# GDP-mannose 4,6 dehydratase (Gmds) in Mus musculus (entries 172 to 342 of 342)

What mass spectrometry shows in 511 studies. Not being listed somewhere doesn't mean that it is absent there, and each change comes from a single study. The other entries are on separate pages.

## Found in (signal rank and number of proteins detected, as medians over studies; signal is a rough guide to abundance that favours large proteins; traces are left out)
  lung | rank 2500 of 6000 (16 studies, middle half 1800 to 3200)
  peritoneal macrophages | rank 2600 of 6800 (1 study)
  neocortex | rank 2300 of 5100 (1 study)
  saliva | rank 1500 of 2200 (1 study)
  embryo head | rank 2800 of 7400 (1 study)
  Pfa1 cells | rank 2100 of 4100 (1 study)
  alveolar type 2 cells | rank 2000 of 3700 (1 study)
  prefrontal cortex | rank 2500 of 5600 (4 studies, 1600 to 3500)
  tendon | rank 1600 of 2300 (1 study)
  activated T cells | rank 1600 of 2300 (1 study)
  kidney tubules | rank 2600 of 6100 (2 studies, 2500 to 2600)
  bone marrow-derived dendritic cells (Mus musculus with Murine coronavirus) | rank 1700 of 2600 (1 study)
  osteoclasts | rank 1900 of 3400 (1 study)
  aorta | rank 2200 of 4400 (3 studies, 1600 to 2300)
  pancreatic cancer cells | rank 2800 of 7100 (1 study)
  spleen | rank 2800 of 7000 (10 studies, middle half 2100 to 3200)
  retina | rank 2600 of 6100 (5 studies, 1900 to 3300)
  round spermatids | rank 2500 of 5200 (1 study)
  adipose tissue | rank 2700 of 6500 (1 study)
  neural progenitor cells | rank 2300 of 4600 (2 studies, 990 to 3600)
  cerebellum | rank 2800 of 6600 (5 studies, 1300 to 3500)
  ventral tegmental area | rank 2000 of 3200 (1 study)
  cerebral cortex | rank 2700 of 6300 (11 studies, middle half 2600 to 3000)
  epididymal white adipose tissue | rank 2600 of 5500 (4 studies, 1400 to 3100)
  heart left ventricle | rank 2500 of 5100 (2 studies, 2300 to 2600)
  left atrium | rank 2600 of 5500 (1 study)
  paw skin | rank 2900 of 6900 (2 studies, 2700 to 3100)
  astrocytes | rank 2900 of 6800 (2 studies)
  hypothalamus | rank 2700 of 6200 (6 studies, 1600 to 3100)
  preMegE bone marrow progenitors | rank 2300 of 4200 (1 study)
  lung adenocarcinoma cells | rank 2600 of 5500 (1 study)
  hippocampus | rank 2600 of 5400 (22 studies, middle half 2100 to 2800)
  glomerular endothelial cells | rank 2300 of 4000 (1 study)
  mast cells | rank 2900 of 6600 (1 study)
  posterior presomitic mesoderm | rank 3100 of 7400 (1 study)
  activated B cells | rank 3200 of 7800 (2 studies)
  hematopoietic progenitor cells | rank 2900 of 6600 (1 study)
  bone marrow-derived dendritic cells | rank 2100 of 3200 (1 study)
  Hoxb8 progenitor cells | rank 2500 of 4800 (1 study)
  mesangial cells | rank 2200 of 3500 (1 study)
  cultured microglia | rank 3100 of 7000 (1 study)
  brainstem | rank 2100 of 3300 (1 study)
  Hoxb8-derived neutrophils | rank 2300 of 3900 (1 study)
  naive CD8+ T cells | rank 2600 of 4700 (2 studies, 2400 to 2800)
  immortalized bone marrow-derived macrophages | rank 2700 of 5100 (3 studies, 1100 to 3000)
  spinal cord stem cell cultures | rank 2700 of 4900 (1 study)
  marginal zone B cells | rank 2700 of 4900 (1 study)
  splenic red pulp macrophages | rank 3100 of 6400 (1 study)
  splenic marginal zone B cells | rank 2700 of 4900 (1 study)
  dorsal root ganglion | rank 3400 of 7900 (3 studies, 3400 to 3600)
  cortical cultures | rank 2500 of 4200 (1 study)
  microglia | rank 3000 of 6100 (8 studies, middle half 2700 to 3400)
  spinal cord macrophages | rank 3600 of 8400 (1 study)
  Th17 cells | rank 3100 of 6000 (1 study)
  blood basophils | rank 2400 of 3700 (1 study)
  NSC-34 cells | rank 3200 of 6300 (1 study)
  right ventricle | rank 2800 of 5100 (1 study)
  inhibitory forebrain neurons | rank 2400 of 3800 (1 study)
  right atrium | rank 3000 of 5500 (2 studies, 2500 to 3400)
  preCFU-E bone marrow progenitors | rank 2700 of 4400 (1 study)
  spleen B cells | rank 3100 of 5900 (2 studies, 2500 to 3600)
  liver-recruited macrophages | rank 2700 of 4600 (1 study)
  left ventricle | rank 2800 of 4900 (1 study)
  BMA3.1A7 cells | rank 3000 of 5500 (1 study)
  gonadal white adipocytes | rank 3500 of 7600 (1 study)
  cortico-hippocampal neurons | rank 2500 of 3800 (1 study)
  bEnd.3 cells | rank 3000 of 5300 (2 studies, 2900 to 3000)
  hippocampal neurons | rank 3600 of 7300 (2 studies, 2900 to 4200)
  corpus callosum | rank 3000 of 5100 (2 studies, 2800 to 3200)
  iKras PDAC cells | rank 3000 of 5100 (1 study)
  brain endothelial cells | rank 2900 of 4900 (4 studies, 1800 to 4800)
  embryonic cerebral cortex | rank 3300 of 6200 (2 studies, 3100 to 3500)
  primary myoblasts | rank 3200 of 6000 (1 study)
  cardiac outflow tract | rank 3300 of 6200 (1 study)
  activated CD4+ T cells | rank 2900 of 4600 (2 studies, 2500 to 3400)
  peritoneal mast cells | rank 3000 of 4700 (1 study)
  liver | rank 3400 of 6000 (31 studies, middle half 2600 to 3900)
  hepatoma cells | rank 4200 of 8600 (1 study)
  forebrain | rank 3900 of 7600 (1 study)
  E0771 cells | rank 3500 of 6000 (1 study)
  calvaria | rank 3100 of 4600 (1 study)
  nucleus accumbens | rank 3400 of 5400 (1 study)
  J774A.1 cells | rank 3600 of 5900 (1 study)
  heart | rank 3700 of 5900 (6 studies, 1200 to 4100)
  peritoneal exudate cells | rank 3300 of 4700 (1 study)
  brown adipose tissue | rank 3800 of 6000 (3 studies, 1600 to 3900)
  gastruloids | rank 3700 of 5500 (1 study)
  embryonic stem cells | rank 3800 of 5700 (6 studies, 2800 to 4900)
  forearm bone | rank 4100 of 6400 (1 study)
  head | rank 3900 of 5800 (1 study)
  skeletal muscle | rank 4500 of 7500 (2 studies, 4000 to 5100)
  muscle stem cells | rank 4000 of 5900 (2 studies, 3400 to 4700)

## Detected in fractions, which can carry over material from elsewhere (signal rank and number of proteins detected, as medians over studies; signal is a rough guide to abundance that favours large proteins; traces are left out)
  small intestine, extracellular vesicles | rank 120 of 900 (1 study)
  MIN6 cells, culture medium | rank 180 of 1100 (1 study)
  T-cell blasts, exosomes | rank 410 of 3500 (1 study)
  SCLC cells, extracellular vesicles | rank 340 of 2300 (1 study)
  mesothelial cells, cytosol | rank 950 of 4200 (1 study)
  MH-S cells, extracellular vesicles | rank 1000 of 4300 (1 study)
  C2C12 cells, cytoplasm | rank 1300 of 6900 (1 study)
  bone marrow, cytoplasm | rank 1400 of 7300 (1 study)
  bone marrow neutrophils, neutrophil extracellular traps | rank 1200 of 4600 (1 study)
  cerebral cortex, synaptoneurosomes | rank 1700 of 8600 (1 study)
  hippocampus, cytosol | rank 2200 of 7800 (1 study)
  brain microvessels, microvascular fragments | rank 2400 of 9100 (1 study)

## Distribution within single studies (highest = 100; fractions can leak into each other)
  4-cell embryo 100, germinal vesicle oocytes 96, metaphase II oocytes 94, 1-cell embryo 94, down to blastocyst 25
  podocytes 100, mesangial cells 33, glomerular endothelial cells 31
  kidney 100, brain 74, liver 24
  thymus 100, lung 77, spleen 60, kidney 23
  4-cell embryo 100, 8-cell embryo 90, late 2-cell embryo 88, morula 85, down to blastocyst 31
  BV-2 cells 100, cultured microglia 32, microglia 27
  kidney 100, brain 92, liver 56
  large intestine 100, small intestine 59, stomach 39, subcutaneous white adipose tissue 9, down to liver 2
  sciatic nerve 100, dorsal spinal cord 55, paw skin 51, dorsal root ganglion 47
  fractions of neural stem cells: cytosol 100, whole 55, nucleus 15
  fractions of 4T1 cells: large extracellular vesicles 100, small extracellular vesicles 76, 2800 g pellet 66, blebbisomes 27, down to motile vesicles 15

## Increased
  trametinib plus nintedanib (3 days) vs untreated, in secreted proteins in concentrated culture supernatant of mouse 9091 pancreatic cancer cells: 9.8-fold (n=3)
  trametinib plus nintedanib (7 days) vs untreated, in secreted proteins in concentrated culture supernatant of mouse 9091 pancreatic cancer cells: 9.3-fold (n=3)
  anti-CD40 + IL-4 (40 h) vs naive, in B cells purified from lymph nodes of adult C57BL/6 mice: 1.6-fold (n=3)
  anti-IgM + anti-CD40 + IL-4 (40 h) vs naive, in B cells purified from lymph nodes of adult C57BL/6 mice: 2.2-fold (n=3)
  anti-IgM + IL-4 (40 h) vs naive, in B cells purified from lymph nodes of adult C57BL/6 mice: 1.7-fold (n=3)
  leukemia with heterozygous mutant IL7R vs control pro/pre-B cells, in sorted CD45-intermediate B220-intermediate IgM-negative pro- and pre-B cell precursors from bone marrow of mice: 1.8-fold (n=3)
  leukemia with homozygous mutant IL7R vs control pro/pre-B cells, in sorted CD45-intermediate B220-intermediate IgM-negative pro- and pre-B cell precursors from bone marrow of mice: 1.7-fold (n=3)
  sorafenib vs DMSO, in C2C12 mouse myotubes: 2-fold (n=3)
  C. rodentium-attached vs non-attached cells, wild-type infection at 6 dpi, in EpCAM+ colonic epithelial cells sorted from distal colon of C57BL/6 mice: 1.6-fold (n=3)
  Beng50 vs untreated, wild-type cells, in cultured mouse cells with wild-type ZNG1: 2.3-fold (n=4)
  2'-fucosyllactose supplementation vs none, both on a high-fat diet, in faeces of mice: 1.9-fold (n=9)
  heterozygous Chchd10 mutant knock-in vs wild type, in heart tissue of mice: 1.4-fold (n=4)
  differentiated enterocyte-like state (Wnt inhibition with IWP-2) vs crypt-like state (Wnt stimulation with CHIR99021), in mini-gut organoids grown from mouse Lgr5+ intestinal stem cells in Matrigel: 2-fold (n=3)
  differentiated (Wnt inhibition, IWP-2) vs crypt-like (Wnt stimulation, CHIR99021), in mini-gut organoids grown in Matrigel from mouse Lgr5+ intestinal stem cells: 2-fold (n=3)
  unilateral ureteral obstruction vs sham operation, in kidney of adult mice: 1.8-fold (n=5)
  CCl4 vs olive oil control, in liver of male C57BL/6 mice: 1.3-fold (n=3)
  hepatocyte Tsc1 knockout vs wild type, in livers of adult female mice after 24 h fasting: 1.4-fold (n=4)
  hepatocyte Tsc1 knockout with RagA GTP vs wild type, in livers of adult female mice after 24 h fasting: 1.9-fold (n=4)
  polypharmacy vs untreated control, in liver of aged male C57BL/6J mice: 1.8-fold (n=8)
  hepatocyte-specific Atg7 knockout vs control, in cytoplasmic fraction of livers from 3-month-old C57BL/6 mice: 6.1-fold
  Ndufs4 knockout vs non-targeting control, in allograft tumors of mouse melanoma cells grown in C57BL/6 mice: 1.4-fold (n=4)
  postnatal day 5 vs day 2, in oocytes isolated from mouse ovaries: 1.6-fold (n=6)
  postnatal day 10 vs day 5, in oocytes isolated from mouse ovaries: 1.5-fold (n=6)
  postnatal day 15 vs day 10, in oocytes isolated from mouse ovaries: 2.1-fold (n=6)
  beta-cell Atg7 knockout vs littermate control, in islets of Langerhans from young adult mice: 1.4-fold (n=3)
  DMXAA (4 h) vs DMSO, in serum-free conditioned medium of mouse RAW264.7 macrophage cells: 2.5-fold (n=3)

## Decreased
  blastocyst vs full-grown oocyte, in blastocysts from C57BL/6J female x PWK/PhJ male mice, cultured in vitro from 8-cell embryos vs full-grown oocytes of C57BL/6J female mice: 9-fold (n=2)
  DSS colitis day 10 vs healthy, in decellularized extracellular matrix of colon from mice: 2-fold (n=5)
  CYLD-deficient vs wild-type, day 4 of reprogramming, in mouse embryonic fibroblasts and early iPSC colonies during reprogramming with Yamanaka factors: 1.8-fold (n=3)
  high-fat diet vs control diet, in faeces of mice: 1.9-fold (n=9)
  48 h vs 0 h, in mouse embryonic stem cell-derived gastruloids: 1.6-fold (n=3)
  high-fat diet-induced obesity vs chow-fed control, in inguinal white adipose tissue of adult male C57BL/6J mice: 2.2-fold (n=5)
  CGI-58 ASO vs control ASO, both on CDAHFD, in liver of mice fed a choline-deficient, L-amino acid-defined, high-fat diet: 1.6-fold (n=6)
  NPLC0393 vs no NPLC0393, both with CCl4, in liver of male C57BL/6 mice: 1.3-fold (n=3)
  lanifibranor (30 mg/kg, 21 days) vs vehicle, in liver of female Lal-/- (lysosomal acid lipase-deficient) mice: 1.6-fold (n=4)
  4F mini-oocytes (day 21) vs in vivo fully grown oocytes, in oocyte-like cells (mini-oocytes) induced in culture from mouse embryonic stem cells vs fully grown oocytes collected from ovaries of mice: 5-fold (n=3)
  8F mini-oocytes (day 21) vs in vivo fully grown oocytes, in oocyte-like cells (mini-oocytes) induced in culture from mouse embryonic stem cells vs fully grown oocytes collected from ovaries of mice: 4.1-fold (n=3)
  valinomycin vs vehicle, in mouse NIH-3T3 fibroblasts: 1.8-fold (n=3)
  fluvastatin pre-treatment vs none, both LPS + IL-4 in cholesterol-free medium, in splenic B cells from adult C57BL/6J mice: 1.6-fold (n=4)
  corneal abrasion (18 h) vs basal, in Pax6+/- mutant mice, in tears of adult female mice: 1.7-fold (n=5)

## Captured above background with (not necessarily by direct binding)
  APEX2 labeling vs APEX2-negative control, in streptavidin pull-downs from striatum of adult mice with APEX2 expressed in dopaminergic neurons: quantified only in Str APEX2 (n=4)
  Anxa1-Cre APEX2 pull-down vs Cre-negative control, Lrrk2 G2019S vehicle, in streptavidin pull-downs of APEX2-biotinylated proteins from the substantia nigra pars compacta of adult mice with Anxa1-Cre-targeted dopamine neurons: quantified only in G2019S vehicle (n=3)

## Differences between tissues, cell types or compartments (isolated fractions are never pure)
  MoVes vs small EVs, in extracellular vesicles from mouse 4T1 breast cancer cells: 4.3-fold lower (n=3)
  MoVes vs large EVs, in extracellular vesicles from mouse 4T1 breast cancer cells: 7.1-fold lower (n=3)
  brain capillary fraction vs whole brain lysate, in Mus musculus: 1.7-fold lower (n=4)
  secretory progenitors and deep crypt secretory cells vs stem cells, in Mus musculus: 1.8-fold higher (n=3)
  tuft cells vs secretory progenitors and deep crypt secretory cells, in Mus musculus: 3-fold lower (n=3)
  kidney vs brain, in Mus musculus: 1.3-fold higher (n=2)
  liver vs brain, in Mus musculus: 3-fold lower (n=2)
  liver vs brain, in Mus musculus: 1.7-fold lower (n=2)
  lung vs kidney, in Mus musculus: 2.8-fold higher (n=3)
  nucleus vs whole cell input, in mouse neural stem cells: 3.7-fold lower (n=4)
  nucleus vs cytosol, in mouse neural stem cells: 6.9-fold lower (n=4)
  pDC vs cDC1, in Mus musculus: 1.7-fold higher (n=4)
  podocytes vs endothelial cells, in Mus musculus: 2.8-fold higher (n=5)
  CD8+ vs CD4+ T-cell blast lysate, in Mus musculus T-cell blasts: 1.5-fold higher (n=3)